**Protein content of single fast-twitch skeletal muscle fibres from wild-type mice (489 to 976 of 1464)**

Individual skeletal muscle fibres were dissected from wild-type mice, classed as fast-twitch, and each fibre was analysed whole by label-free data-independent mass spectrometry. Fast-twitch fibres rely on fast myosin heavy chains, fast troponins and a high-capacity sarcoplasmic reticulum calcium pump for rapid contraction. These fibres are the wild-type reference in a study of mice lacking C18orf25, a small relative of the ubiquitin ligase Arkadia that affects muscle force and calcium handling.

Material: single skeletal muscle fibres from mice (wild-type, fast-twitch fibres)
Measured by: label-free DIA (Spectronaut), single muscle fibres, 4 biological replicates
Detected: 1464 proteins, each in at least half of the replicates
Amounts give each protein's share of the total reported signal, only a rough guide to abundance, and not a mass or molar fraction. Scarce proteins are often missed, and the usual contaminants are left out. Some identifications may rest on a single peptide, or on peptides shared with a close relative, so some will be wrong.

rank	gene	protein	share (ppm)
489	Myo18a	Unconventional myosin-XVIIIa	54
490	Acads	Short-chain specific acyl-CoA dehydrogenase, mitochondrial	54
491	Kpnb1	Importin subunit beta-1	54
492	Adprhl1	Isoform of Q8BGK2, Inactive ADP-ribosyltransferase ARH2	54
493	Vcp	Transitional endoplasmic reticulum ATPase	53
494	Perm1	PGC-1 and ERR-induced regulator in muscle protein 1	53
495	Pebp1	Phosphatidylethanolamine-binding protein 1	53
496	Pcbp1	Poly(rC)-binding protein 1	53
497	Wdr1	WD repeat-containing protein 1	53
498	Lyz2	Lysozyme C-2	53
499	Prob1	Proline-rich basic protein 1	52
500	Dnajc11	DnaJ homolog subfamily C member 11	52
501	Dtna	Dystrobrevin alpha	52
502	Mapt	Microtubule-associated protein tau	52
503	Coro6	Coronin-6	51
504	Plin4	Isoform of O88492, Perilipin-4	51
505	Pabpc4	Isoform of Q6PHQ9, Polyadenylate-binding protein	51
506	Lmod3	Leiomodin-3	51
507	Syncrip	Heterogeneous nuclear ribonucleoprotein Q	51
508	Pdia6	Protein disulfide-isomerase A6	51
509	Hspa1b/Hspa1a	Heat shock 70 kDa protein 1B	51
510	Serpina1d	Alpha-1-antitrypsin 1-4	51
511	Ddx5	Probable ATP-dependent RNA helicase DDX5	51
512	Txn	Thioredoxin	50
513	Prkar2a	cAMP-dependent protein kinase type II-alpha regulatory subunit	50
514	Atp2a2	Sarcoplasmic/endoplasmic reticulum calcium ATPase 2	50
515	Sbk2	Serine/threonine-protein kinase SBK2	50
516	Rps20	Small ribosomal subunit protein uS10	50
517	Rpl18a	Large ribosomal subunit protein eL20	50
518	Serpina1e	Alpha-1-antitrypsin 1-5	50
519	Serbp1	SERPINE1 mRNA-binding protein 1	50
520	Calr	Calreticulin	50
521	Rps19	Small ribosomal subunit protein eS19	49
522	Dhrs7c	Dehydrogenase/reductase SDR family member 7C	49
523	Set	Protein SET	49
524	Psmd6	26S proteasome non-ATPase regulatory subunit 6	49
525	Serpina3k	Isoform of P07759, Serine protease inhibitor A3K	49
526	Homer2	Homer protein homolog 2	49
527	Eef1b	Elongation factor 1-beta	49
528	Pzp	Pregnancy zone protein	48
529	Ywhag	14-3-3 protein gamma	48
530	Nid2	Nidogen-2	48
531	Strn3	Isoform of Q9ERG2, Striatin-3	48
532	Tpm4	Tropomyosin alpha-4 chain	48
533	C1qbp	Complement component 1 Q subcomponent-binding protein, mitochondrial	47
534	Atad3a	ATPase family AAA domain-containing protein 3A	47
535	Sdhc	Succinate dehydrogenase cytochrome b560 subunit, mitochondrial	47
536	Hnrnpab	Heterogeneous nuclear ribonucleoprotein A/B	47
537	Pdk2	[Pyruvate dehydrogenase (acetyl-transferring)] kinase isozyme 2, mitochondrial	47
538	Rps12	Small ribosomal subunit protein eS12	47
539	Mgst3	Glutathione S-transferase 3, mitochondrial	47
540	Echs1	Enoyl-CoA hydratase, mitochondrial	46
541	Cav2	Caveolin-2	46
542	Slmap	Sarcolemmal membrane-associated protein	46
543	Cdh13	Cadherin-13	46
544	Fkbp1a	Peptidyl-prolyl cis-trans isomerase FKBP1A	46
545	Sgcg	Gamma-sarcoglycan	46
546	Cisd3	CDGSH iron-sulfur domain-containing protein 3, mitochondrial	46
547	Eif3a	Eukaryotic translation initiation factor 3 subunit A	45
548	Dag1	Dystroglycan 1	45
549	Mtdh	Protein LYRIC	45
550	Ank3	Isoform of G5E8K5, Ankyrin-3	45
551	Sync	Syncoilin	45
552	Igkc	Immunoglobulin kappa constant	45
553	Eprs1	Bifunctional glutamate/proline--tRNA ligase	45
554	Prelp	Prolargin	45
555	Ppp2r1a	Serine/threonine-protein phosphatase 2A 65 kDa regulatory subunit A alpha isoform	45
556	Khdrbs1	KH domain-containing, RNA-binding, signal transduction-associated protein 1	45
557	Tnnc1	Troponin C, slow skeletal and cardiac muscles	44
558	C3	Complement C3	44
559	Raly	RNA-binding protein Raly	44
560	Cpt2	Carnitine O-palmitoyltransferase 2, mitochondrial	44
561	Dnaja2	DnaJ homolog subfamily A member 2	44
562	Aimp1	Aminoacyl tRNA synthase complex-interacting multifunctional protein 1	44
563	Afg3l2	Mitochondrial inner membrane m-AAA protease component AFG3L2	44
564	Ndufv3	Isoform of Q8BK30, NADH dehydrogenase [ubiquinone] flavoprotein 3, mitochondrial	44
565	Ddost	Dolichyl-diphosphooligosaccharide--protein glycosyltransferase 48 kDa subunit	44
566	Ndufa11	NADH dehydrogenase [ubiquinone] 1 alpha subcomplex subunit 11	44
567	Rps26	Small ribosomal subunit protein eS26	43
568	Cacnb1	Voltage-dependent L-type calcium channel subunit beta-1	43
569	Mcpt4	Isoform of P21812, Mast cell protease 4	43
570	Ech1	Delta(3,5)-Delta(2,4)-dienoyl-CoA isomerase, mitochondrial	43
571	H2bc21/H2bc26/H2bu2	Histone H2B type 2-E	43
572	Tor1aip1	Torsin-1A-interacting protein 1	43
573	Ablim2	Isoform of Q8BL65, Actin-binding LIM protein 2	42
574	Taco1	Translational activator of cytochrome c oxidase 1	42
575	Tln2	Isoform of Q71LX4, Talin-2	42
576	Cacna1s	Voltage-dependent L-type calcium channel subunit alpha-1S	42
577	Rps15a	Small ribosomal subunit protein uS8	42
578	Gmpr	GMP reductase 1	42
579	Gsto1	Glutathione S-transferase omega-1	42
580	Aldh6a1	Methylmalonate-semialdehyde/malonate-semialdehyde dehydrogenase [acylating], mitochondrial	42
581	Dpysl2	Dihydropyrimidinase-related protein 2	41
582	Ndufs6	NADH dehydrogenase [ubiquinone] iron-sulfur protein 6, mitochondrial	41
583	Tmpo	Lamina-associated polypeptide 2, isoforms beta/delta/epsilon/gamma	41
584	Abra	Actin-binding Rho-activating protein	41
585	Rbmxl1/Rbmx	RNA binding motif protein, X-linked-like-1	41
586	Csnk2a1	Casein kinase II subunit alpha	41
587	Acly	ATP-citrate synthase	41
588	Ap2b1	AP-2 complex subunit beta	41
589	S100a11	Protein S100-A11	41
590	Bin1	Myc box-dependent-interacting protein 1	41
591	Psmc6	26S proteasome regulatory subunit 10B	41
592	Rab11b/Rab11a	Ras-related protein Rab-11B	40
593	H2ac21	Histone H2A type 2-B	40
594	Eif3h	Eukaryotic translation initiation factor 3 subunit H	40
595	Fabp5	Fatty acid-binding protein 5	40
596	Acot2	Acyl-coenzyme A thioesterase 2, mitochondrial	40
597	Limch1	Isoform of Q3UH68, LIM and calponin homology domains-containing protein 1	40
598	Pvalb	Parvalbumin alpha	40
599	Lmcd1	LIM and cysteine-rich domains protein 1	40
600	Hk2	Hexokinase-2	39
601	Ahsg	Alpha-2-HS-glycoprotein	39
602	Rab1a	Ras-related protein Rab-1A	39
603	Hnrnpul2	Heterogeneous nuclear ribonucleoprotein U-like protein 2	39
604	Lrrfip2	Isoform of Q91WK0, Leucine-rich repeat flightless-interacting protein 2	39
605	Kars1	Lysine--tRNA ligase	39
606	Eef1d	Isoform of P57776, Elongation factor 1-delta	38
607	Dst	Dystonin	38
608	Camk2g	Calcium/calmodulin-dependent protein kinase type II subunit gamma	38
609	Dnajb5	DnaJ homolog subfamily B member 5	38
610	Gstm1	Glutathione S-transferase Mu 1	38
611	Psma4	Proteasome subunit alpha type-4	38
612	Glud1	Glutamate dehydrogenase 1, mitochondrial	37
613	Dnaja4	DnaJ homolog subfamily A member 4	37
614	Fhl3	Four and a half LIM domains protein 3	37
615	Ube2l3	Ubiquitin-conjugating enzyme E2 L3	37
616	Cat	Catalase	37
617	Calm1/Calm2/Calm3	Calmodulin-1	37
618	Hibadh	3-hydroxyisobutyrate dehydrogenase, mitochondrial	36
619	Psma6	Proteasome subunit alpha type-6	36
620	Hnrnpa0	Heterogeneous nuclear ribonucleoprotein A0	36
621	Cltc	Clathrin heavy chain 1	36
622	Serpinh1	Serpin H1	36
623	Fam162a	Protein FAM162A	36
624	Alyref	THO complex subunit 4	36
625	Sgcd	Delta-sarcoglycan	36
626	Nono	Non-POU domain-containing octamer-binding protein	36
627	Hspb6	Heat shock protein beta-6	36
628	Iap	IgE-binding protein	36
629	Eif3c	Eukaryotic translation initiation factor 3 subunit C	36
630	Bckdhb	2-oxoisovalerate dehydrogenase subunit beta, mitochondrial	36
631	Ddx39a	ATP-dependent RNA helicase DDX39A	35
632	Ank1	Ankyrin-1	35
633	Srsf7	Serine/arginine-rich splicing factor 7	35
634	Rpl3	Large ribosomal subunit protein uL3	35
635	Aifm1	Apoptosis-inducing factor 1, mitochondrial	35
636	Mpc1	Mitochondrial pyruvate carrier 1	35
637	Ndrg2	Protein NDRG2	35
638	Dnm1l	Dynamin-1-like protein	35
639	Hp1bp3	Heterochromatin protein 1-binding protein 3	35
640	Sypl2	Synaptophysin-like protein 2	35
641	Fbl	rRNA 2'-O-methyltransferase fibrillarin	35
642	Eftud2	116 kDa U5 small nuclear ribonucleoprotein component	35
643	Fh	Fumarate hydratase, mitochondrial	35
644	Mtatp8	ATP synthase F(0) complex subunit 8	35
645	Cdc42	Cell division control protein 42 homolog	35
646	Eif3b	Eukaryotic translation initiation factor 3 subunit B	34
647	Cox5a	Cytochrome c oxidase subunit 5A, mitochondrial	34
648	Ociad1	OCIA domain-containing protein 1	34
649	Slu7	Pre-mRNA-splicing factor SLU7	34
650	Txndc5	Thioredoxin domain-containing protein 5	34
651	Stip1	Stress-induced-phosphoprotein 1	34
652	Gatd3	Glutamine amidotransferase-like class 1 domain-containing protein 3, mitochondrial	34
653	Ywhaz	14-3-3 protein zeta/delta	33
654	Actr1a	Alpha-centractin	33
655	Clic1	Chloride intracellular channel protein 1	33
656	Serpina1a/Serpina1c	Alpha-1-antitrypsin 1-1	33
657	Emc4	ER membrane protein complex subunit 4	33
658	Crat	Carnitine O-acetyltransferase	33
659	Srsf5	Serine/arginine-rich splicing factor 5	33
660	Hnrnpd	Heterogeneous nuclear ribonucleoprotein D0	33
661	Prrc2c	Protein PRRC2C	32
662	Ilf3	Interleukin enhancer-binding factor 3	32
663	Pcbp2	Isoform of Q61990, Poly(rC)-binding protein 2	32
664	Thrap3	Thyroid hormone receptor-associated protein 3	32
665	Bsg	Basigin	32
666	Hsd17b10	Isoform of O08756, 3-hydroxyacyl-CoA dehydrogenase type-2	32
667	Msn	Moesin	32
668	Sod1	Superoxide dismutase [Cu-Zn]	31
669	Hint1	Adenosine 5'-monophosphoramidase HINT1	31
670	Cct8	T-complex protein 1 subunit theta	31
671	Lgals1	Galectin-1	31
672	Ganab	Neutral alpha-glucosidase AB	31
673	Vcl	Vinculin	31
674	Psmd8	26S proteasome non-ATPase regulatory subunit 8	31
675	Hnrnph3	Isoform of D3Z3N4, Heterogeneous nuclear ribonucleoprotein H3	31
676	Aldh2	Aldehyde dehydrogenase, mitochondrial	31
677	Cavin4	Caveolae-associated protein 4	31
678	Ddx1	ATP-dependent RNA helicase DDX1	31
679	Tmem126a	Transmembrane protein 126A	30
680	Srsf2	Serine/arginine-rich splicing factor 2	30
681	Cct4	T-complex protein 1 subunit delta	30
682	Btf3l4	Transcription factor BTF3 homolog 4	30
683	Snrnp70	U1 small nuclear ribonucleoprotein 70 kDa	30
684	Eif3e	Eukaryotic translation initiation factor 3 subunit E	30
685	Lyz1	Lysozyme C-1	30
686	Mpc2	Mitochondrial pyruvate carrier 2	29
687	Cd36	Platelet glycoprotein 4	29
688	Plin3	Perilipin-3	29
689	Psmb7	Proteasome subunit beta type-7	29
690	Mlh1	DNA mismatch repair protein Mlh1	29
691	Camk2b	Isoform of P28652, Calcium/calmodulin-dependent protein kinase	29
692	Stmn1	Stathmin	28
693	Mtnd1	NADH-ubiquinone oxidoreductase chain 1	28
694	Krt18	Keratin, type I cytoskeletal 18	28
695	Anp32b	Acidic leucine-rich nuclear phosphoprotein 32 family member B	28
696	Txlnb	Beta-taxilin	28
697	Adss1	Adenylosuccinate synthetase isozyme 1	28
698	Ctnnd1	Isoform of P30999, Catenin delta-1	28
699	Calu	Calumenin	28
700	Map2k1	Dual specificity mitogen-activated protein kinase kinase 1	28
701	Msi2	RNA-binding protein Musashi homolog 2	28
702	Matr3	Matrin-3	28
703	Sar1b	Small COPII coat GTPase SAR1B	28
704	Tnxb	Isoform of A0A5F8MPH8, Tenascin XB	28
705	Nap1l1	Nucleosome assembly protein 1-like 1	28
706	Gstp1	Glutathione S-transferase P 1	28
707	Srsf1	Serine/arginine-rich splicing factor 1	28
708	Eci2	Enoyl-CoA delta isomerase 2	28
709	Mlf1	Isoform of Q9QWV4, Myeloid leukemia factor 1	28
710	Ndufs8	NADH dehydrogenase [ubiquinone] iron-sulfur protein 8, mitochondrial	27
711	Slc27a1	Long-chain fatty acid transport protein 1	27
712	CEFIP	Cardiac-enriched FHL2-interacting protein	27
713	Unc45b	Protein unc-45 homolog B	27
714	Xrcc6	X-ray repair cross-complementing protein 6	27
715	Adsl	Adenylosuccinate lyase	27
716	Hnrnpm	Heterogeneous nuclear ribonucleoprotein M	26
717	Psma5	Proteasome subunit alpha type-5	26
718	Anxa6	Isoform of P14824, Annexin	26
719	Eif4a1	Eukaryotic initiation factor 4A-I	26
720	Syngap1	Ras/Rap GTPase-activating protein SynGAP	26
721	Pgd	6-phosphogluconate dehydrogenase, decarboxylating	26
722	Lnpk	Endoplasmic reticulum junction formation protein lunapark	26
723	Myh14	Myosin-14	26
724	Ca2	Carbonic anhydrase 2	26
725	Mvp	Isoform of Q9EQK5, Major vault protein	26
726	Hspa4	Heat shock 70 kDa protein 4	26
727	Acacb	Acetyl-CoA carboxylase 2	26
728	Snrpd3	Small nuclear ribonucleoprotein Sm D3	26
729	Scn4a	Sodium channel protein type 4 subunit alpha	26
730	Gnb1/Gnb2	Guanine nucleotide-binding protein G(I)/G(S)/G(T) subunit beta-1	26
731	Tfrc	Transferrin receptor protein 1	26
732	Fubp1	Far upstream element-binding protein 1	25
733	Fxr2	RNA-binding protein FXR2	25
734	Prf1	Perforin-1	25
735	Phgdh	D-3-phosphoglycerate dehydrogenase	25
736	Arl6ip5	PRA1 family protein 3	25
737	Pabpn1	Polyadenylate-binding protein 2	25
738	Lum	Lumican	25
739	Pafah1b1	Platelet-activating factor acetylhydrolase IB subunit beta	25
740	Prdx6	Peroxiredoxin-6	25
741	Hyou1	Hypoxia up-regulated protein 1	25
742	Mpz	Isoform of P27573, Myelin protein P0	25
743	Pcnt	Pericentrin	25
744	Sh3d21	SH3 domain-containing protein 21	25
745	Hspb2	Heat shock protein beta-2	25
746	Bgn	Biglycan	25
747	Psma7	Proteasome subunit alpha type-7	25
748	Prps1	Ribose-phosphate pyrophosphokinase 1	24
749	Sorbs1	Isoform of Q62417, Sorbin and SH3 domain-containing protein 1	24
750	St13	Hsc70-interacting protein	24
751	Rtn3	Reticulon-3	24
752	Prkcsh	Glucosidase 2 subunit beta	24
753	Psma3	Proteasome subunit alpha type-3	24
754	Mrpl55	Large ribosomal subunit protein mL55	24
755	Sqstm1	Sequestosome-1	23
756	Rars1	Arginine--tRNA ligase, cytoplasmic	23
757	Ube2i	SUMO-conjugating enzyme UBC9	23
758	Hbb-b2	Hemoglobin subunit beta-2	23
759	Psmd1	26S proteasome non-ATPase regulatory subunit 1	23
760	Sgca	Alpha-sarcoglycan	23
761	Plg	Plasminogen	23
762	Insrr	Insulin receptor-related protein	23
763	Ranbp1	Ran-specific GTPase-activating protein	23
764	Dnajb12	DnaJ homolog subfamily B member 12	23
765	Coq5	2-methoxy-6-polyprenyl-1,4-benzoquinol methylase, mitochondrial	23
766	Tra2b	Transformer-2 protein homolog beta	23
767	Psmd3	26S proteasome non-ATPase regulatory subunit 3	23
768	Rps29	Small ribosomal subunit protein uS14	23
769	Elavl1	ELAV-like protein 1	23
770	Coq8a	Atypical kinase COQ8A, mitochondrial	23
771	Rtcb	RNA-splicing ligase RtcB homolog	23
772	Tpp2	Tripeptidyl-peptidase 2	22
773	Lama4	Laminin subunit alpha-4	22
774	Tns1	Isoform of E9Q0S6, Tensin 1	22
775	Ppib	Peptidyl-prolyl cis-trans isomerase B	22
776	Wfs1	Wolframin	22
777	Nedd8	Ubiquitin-like protein NEDD8	22
778	Ak2	Adenylate kinase 2, mitochondrial	22
779	Gpd2	Glycerol-3-phosphate dehydrogenase, mitochondrial	22
780	Sorbs3	Vinexin	22
781	Alpk3	Alpha-protein kinase 3	22
782	Taldo1	Transaldolase	22
783	Skt	Sickle tail protein	22
784	Rab10	Ras-related protein Rab-10	22
785	Thbs4	Thrombospondin-4	22
786	Psmd2	26S proteasome non-ATPase regulatory subunit 2	22
787	Arhgdia	Rho GDP-dissociation inhibitor 1	22
788	Abcd3	ATP-binding cassette sub-family D member 3	22
789	Rbm8a	RNA-binding protein 8A	22
790	Tkt	Transketolase	21
791	Agpat3	1-acyl-sn-glycerol-3-phosphate acyltransferase gamma	21
792	Tomm70	Mitochondrial import receptor subunit TOM70	21
793	Atic	Bifunctional purine biosynthesis protein ATIC	21
794	Slc4a1	Band 3 anion transport protein	21
795	Anxa1	Annexin A1	21
796	Srsf10	Serine/arginine-rich splicing factor 10	21
797	Mrps14	Small ribosomal subunit protein uS14m	21
798	Cd99	CD99 antigen	21
799	Cct7	T-complex protein 1 subunit eta	21
800	Pacsin3	Protein kinase C and casein kinase II substrate protein 3	21
801	Epb41	Protein 4.1	21
802	Tmem205	Transmembrane protein 205	21
803	Psmc3	26S proteasome regulatory subunit 6A	21
804	Hnrnpr	Isoform of Q8VHM5, Heterogeneous nuclear ribonucleoprotein R	21
805	Usp14	Ubiquitin carboxyl-terminal hydrolase 14	21
806	Snrpd1	Small nuclear ribonucleoprotein Sm D1	21
807	Rpn1	Dolichyl-diphosphooligosaccharide--protein glycosyltransferase subunit 1	20
808	S100a4	Protein S100-A4	20
809	Nherf2	Na(+)/H(+) exchange regulatory cofactor NHE-RF2	20
810	Acadsb	Short/branched chain specific acyl-CoA dehydrogenase, mitochondrial	20
811	Sec62	Translocation protein SEC62	20
812	Rap1a/Rap1b	Ras-related protein Rap-1A	20
813	Sars1	Serine--tRNA ligase, cytoplasmic	20
814	Opa1	Dynamin-like GTPase OPA1, mitochondrial	20
815	L3mbtl3	Lethal(3)malignant brain tumor-like protein 3	20
816	Cct3	T-complex protein 1 subunit gamma	20
817	Col5a3	Collagen type V alpha 3 chain	20
818	Tpd52l2	Tumor protein D54	20
819	Myo18b	Myosin XVIIIb	20
820	Ivd	Isovaleryl-CoA dehydrogenase, mitochondrial	20
821	Ccdc124	Coiled-coil domain-containing protein 124	20
822	Sacs	Sacsin	20
823	Cbx3	Chromobox protein homolog 3	20
824	Preb	Guanine nucleotide-exchange factor SEC12	20
825	Palld	Palladin	20
826	Auh	Methylglutaconyl-CoA hydratase, mitochondrial	20
827	Gstm2	Glutathione S-transferase Mu 2	19
828	Gdi2	Rab GDP dissociation inhibitor beta	19
829	Krt19	Keratin, type I cytoskeletal 19	19
830	Ptges3	Prostaglandin E synthase 3	19
831	Neurl1	E3 ubiquitin-protein ligase NEURL1	19
832	Psmd11	26S proteasome non-ATPase regulatory subunit 11	19
833	Acot13	Acyl-coenzyme A thioesterase 13	19
834	Podxl	Podocalyxin	19
835	Tagln2	Transgelin-2	19
836	Map3k20	Mitogen-activated protein kinase kinase kinase 20	19
837	Cavin2	Caveolae-associated protein 2	19
838	Arf3/Arf1	ADP-ribosylation factor 3	19
839	Cmpk1	UMP-CMP kinase	19
840	Rae1	mRNA export factor	19
841	Dsp	Desmoplakin	19
842	Dhx9	Isoform of O70133, RNA helicase	19
843	Akap1	A-kinase anchor protein 1, mitochondrial	19
844	Psma2	Proteasome subunit alpha type-2	18
845	Impdh2	Inosine-5'-monophosphate dehydrogenase 2	18
846	Lrrc2	Leucine-rich repeat-containing protein 2	18
847	Dhrs4	Dehydrogenase/reductase SDR family member 4	18
848	Srp14	Signal recognition particle 14 kDa protein	18
849	Fn1	Fibronectin	18
850	Sfpq	Splicing factor, proline- and glutamine-rich	18
851	Cyb5r3	NADH-cytochrome b5 reductase 3	18
852	Rps21	Small ribosomal subunit protein eS21	18
853	Pfn2	Profilin-2	18
854	E0CYV9	Uncharacterized protein C4orf54 homolog	18
855	Macrod1	ADP-ribose glycohydrolase MACROD1	18
856	Bckdha	Isoform of P50136, 2-oxoisovalerate dehydrogenase subunit alpha	18
857	Ppif	Peptidyl-prolyl cis-trans isomerase F, mitochondrial	18
858	Vwa8	von Willebrand factor A domain-containing protein 8	18
859	Cct2	T-complex protein 1 subunit beta	18
860	Pam16	Mitochondrial import inner membrane translocase subunit TIM16	18
861	Psmd12	26S proteasome non-ATPase regulatory subunit 12	18
862	Fth1	Ferritin heavy chain	18
863	Cobl	Protein cordon-bleu	17
864	Psmc2	26S proteasome regulatory subunit 7	17
865	Sdhd	Succinate dehydrogenase [ubiquinone] cytochrome b small subunit, mitochondrial	17
866	Pcna	Proliferating cell nuclear antigen	17
867	Tardbp	Isoform of Q921F2, TAR DNA-binding protein 43	17
868	Pdap1	28 kDa heat- and acid-stable phosphoprotein	17
869	Snu13	NHP2-like protein 1	17
870	Lrpprc	Leucine-rich PPR motif-containing protein, mitochondrial	17
871	Ap2m1	AP-2 complex subunit mu	17
872	Homer1	Homer protein homolog 1	17
873	Uba1	Ubiquitin-like modifier-activating enzyme 1	17
874	Csnk2b	Casein kinase II subunit beta	17
875	Ssr1	Translocon-associated protein subunit alpha	17
876	Hnrnpf	Heterogeneous nuclear ribonucleoprotein F	17
877	Reep1	Receptor expression-enhancing protein 1	17
878	Dctn2	Dynactin subunit 2	17
879	Eif2s3x	Eukaryotic translation initiation factor 2 subunit 3, X-linked	17
880	Lactb	Serine beta-lactamase-like protein LACTB, mitochondrial	17
881	Arfgap2	ADP-ribosylation factor GTPase-activating protein 2	17
882	Nasp	Nuclear autoantigenic sperm protein	17
883	Nop56	Nucleolar protein 56	17
884	Mat2a	S-adenosylmethionine synthase isoform type-2	17
885	Rcc2	Protein RCC2	17
886	Mavs	Mitochondrial antiviral-signaling protein	17
887	Asns	Asparagine synthetase [glutamine-hydrolyzing]	17
888	Ppid	Peptidyl-prolyl cis-trans isomerase D	17
889	Eif1	Eukaryotic translation initiation factor 1	17
890	Rab18	Ras-related protein Rab-18	17
891	Myh10	Myosin-10	16
892	Sypl1	Synaptophysin-like protein 1	16
893	Erh	Enhancer of rudimentary homolog	16
894	Apoa4	Apolipoprotein A-IV	16
895	Sun1	SUN domain-containing protein 1	16
896	Stac3	SH3 and cysteine-rich domain-containing protein 3	16
897	Anxa11	Annexin A11	16
898	Itgb1	Integrin beta-1	16
899	Banf1	Barrier-to-autointegration factor	16
900	Khsrp	Far upstream element-binding protein 2	16
901	Dync1i2	Cytoplasmic dynein 1 intermediate chain 2	16
902	Micu2	Calcium uptake protein 2, mitochondrial	16
903	Psmd7	26S proteasome non-ATPase regulatory subunit 7	16
904	Eif3i	Eukaryotic translation initiation factor 3 subunit I	16
905	Tcp1	T-complex protein 1 subunit alpha	16
906	Actr3	Actin-related protein 3	16
907	Col15a1	Collagen alpha-1(XV) chain	16
908	Cacng1	Voltage-dependent calcium channel gamma-1 subunit	16
909	Trap1	Heat shock protein 75 kDa, mitochondrial	16
910	Nars1	Asparagine--tRNA ligase, cytoplasmic	16
911	Pex14	Peroxisomal membrane protein PEX14	16
912	Igkv16-104	Immunoglobulin kappa variable 16-104	16
913	Aqp4	Aquaporin-4	16
914	G3bp1	Ras GTPase-activating protein-binding protein 1	16
915	Hspa12b	Heat shock 70 kDa protein 12B	15
916	Tuba8	Tubulin alpha-8 chain	15
917	Nedd4	E3 ubiquitin-protein ligase NEDD4	15
918	Api5	Apoptosis inhibitor 5	15
919	Lrrc59	Leucine-rich repeat-containing protein 59	15
920	Anxa4	Annexin A4	15
921	Serpinb6	Serpin B6	15
922	Cct6a	T-complex protein 1 subunit zeta	15
923	Canx	Calnexin	15
924	Prpf8	Pre-mRNA-processing-splicing factor 8	15
925	Etf1	Eukaryotic peptide chain release factor subunit 1	15
926	Akr1b10	Isoform of G5E895, Aldo-keto reductase family 1, member B10 (aldose reductase)	15
927	Gpd1	Glycerol-3-phosphate dehydrogenase [NAD(+)], cytoplasmic	15
928	Coq6	Ubiquinone biosynthesis monooxygenase COQ6, mitochondrial	15
929	Acox1	Peroxisomal acyl-coenzyme A oxidase 1	15
930	Gcn1	Stalled ribosome sensor GCN1	15
931	Erp29	Endoplasmic reticulum resident protein 29	15
932	Pcca	Propionyl-CoA carboxylase alpha chain, mitochondrial	15
933	Fbxo40	F-box only protein 40	15
934	Pip4k2b	Phosphatidylinositol 5-phosphate 4-kinase type-2 beta	15
935	Vps35	Vacuolar protein sorting-associated protein 35	15
936	Rbm3	RNA-binding protein 3	15
937	Mlf2	Myeloid leukemia factor 2	14
938	Gart	Trifunctional purine biosynthetic protein adenosine-3	14
939	Ppp1ca	Serine/threonine-protein phosphatase PP1-alpha catalytic subunit	14
940	Actg2	Actin, gamma-enteric smooth muscle	14
941	Flnb	Filamin-B	14
942	Rab1b	Ras-related protein Rab-1B	14
943	Spag9	C-Jun-amino-terminal kinase-interacting protein 4	14
944	Mars1	Methionine--tRNA ligase, cytoplasmic	14
945	Ano10	Anoctamin-10	14
946	Trim55	Tripartite motif-containing 55	14
947	Anp32e	Acidic leucine-rich nuclear phosphoprotein 32 family member E	14
948	Gsr	Glutathione reductase, mitochondrial	14
949	Ddx21	Nucleolar RNA helicase 2	14
950	Hectd1	E3 ubiquitin-protein ligase HECTD1	14
951	Sf3b2	Splicing factor 3B subunit 2	14
952	Ptbp1	Polypyrimidine tract-binding protein 1	14
953	Filip1	Filamin-A-interacting protein 1	14
954	Ube2n	Ubiquitin-conjugating enzyme E2 N	14
955	Cox5b	Cytochrome c oxidase subunit 5B, mitochondrial	14
956	Luc7l2	Putative RNA-binding protein Luc7-like 2	14
957	Trim28	Transcription intermediary factor 1-beta	14
958	Ckb	Creatine kinase B-type	14
959	Rhoa	Transforming protein RhoA	14
960	Ilk	Scaffold protein ILK	13
961	Msra	Mitochondrial peptide methionine sulfoxide reductase	13
962	Psmb3	Proteasome subunit beta type-3	13
963	Ccdc47	PAT complex subunit CCDC47	13
964	Eif4g1	Eukaryotic translation initiation factor 4 gamma 1	13
965	Psmb4	Proteasome subunit beta type-4	13
966	Pdcd5	Programmed cell death protein 5	13
967	Dnajb11	DnaJ homolog subfamily B member 11	13
968	Mrps34	Small ribosomal subunit protein mS34	13
969	Nampt	Nicotinamide phosphoribosyltransferase	13
970	Paics	Bifunctional phosphoribosylaminoimidazole carboxylase/phosphoribosylaminoimidazole succinocarboxamide synthetase	13
971	Mrps36	Isoform of Q9CQX8, Alpha-ketoglutarate dehydrogenase component 4	13
972	mt-Nd3	NADH-ubiquinone oxidoreductase chain 3	13
973	Eno2	Gamma-enolase	13
974	Plaa	Phospholipase A-2-activating protein	13
975	Cav3	Caveolin-3	13
976	Dnaja1	DnaJ homolog subfamily A member 1	13